Title: Rattus norvegicus Dtx3l (E3 ubiquitin-protein ligase)

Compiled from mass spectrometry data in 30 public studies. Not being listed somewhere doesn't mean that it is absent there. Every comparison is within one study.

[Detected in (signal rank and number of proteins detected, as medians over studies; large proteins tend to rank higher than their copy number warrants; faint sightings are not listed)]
• PC12 cells — no. 770 of 3900 (1 study)
• neurointermediate lobe of pituitary — no. 1400 of 7400 (2 studies, 1100 to 1700)
• Sertoli cells — no. 1100 of 4400 (1 study)
• biotube graft — no. 720 of 1600 (1 study)
• cardiomyocytes — no. 1600 of 5500 (1 study)
• R28 cells — no. 1400 of 4200 (1 study)
• liver — no. 1400 of 3900 (6 studies, 930 to 2100)
• lung — no. 2900 of 7600 (2 studies, 2600 to 3200)
• NR8383 cells — no. 2600 of 6000 (1 study)
• thymus — no. 2200 of 3800 (1 study)
• cultured neuronal cells — no. 2900 of 6300 (1 study)
• prostate — no. 2500 of 3900 (1 study)
• atrial cardiomyocytes — no. 2700 of 4400 (1 study)
• spinal cord — no. 3400 of 6700 (2 studies, 3400 to 3500)
• glomerulus — no. 3600 of 6200 (1 study)
• INS-1E cells — no. 4800 of 10000 (1 study)
• heart — no. 3900 of 6500 (2 studies, 3500 to 4200)
• kidney tubules — no. 4100 of 5900 (1 study)

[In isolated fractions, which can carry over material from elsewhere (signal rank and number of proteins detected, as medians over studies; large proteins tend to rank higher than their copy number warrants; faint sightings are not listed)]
• INS-1E cells, nucleus — no. 1500 of 9300 (1 study)

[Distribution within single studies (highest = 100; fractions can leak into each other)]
• fractions of INS-1E cells: nucleus 100, whole 13, cytoplasm 10, membranes 10

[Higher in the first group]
• NHE6 knockout vs wild type — hippocampus of 8.5-month-old male rats — 1.4-fold (n=7)
• pork protein diet vs casein diet — liver of male Sprague-Dawley rats — 1.7-fold (n=10)
• Tbx18 transduction vs GFP transduction — neonatal rat ventricular myocytes in culture — 2.3-fold (n=5)

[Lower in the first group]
• bile acid diet (1% w/w, 10 days) vs control diet — colonic epithelial cells isolated from male Wistar Munich rats — 1.3-fold (n=5)

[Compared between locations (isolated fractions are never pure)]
• cytoplasm vs total lysate — Rattus norvegicus INS-1E cells — 1.6-fold lower (n=3)
• membrane fraction vs total lysate — Rattus norvegicus INS-1E cells — 1.6-fold lower (n=3)
• nucleus vs total lysate — Rattus norvegicus INS-1E cells — 7.1-fold higher (n=3)

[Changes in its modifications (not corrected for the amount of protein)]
• S9 phosphorylation (D3Z8X6): aripiprazole vs untreated — differentiated rat L6 myotubes — 3.9-fold higher (n=4)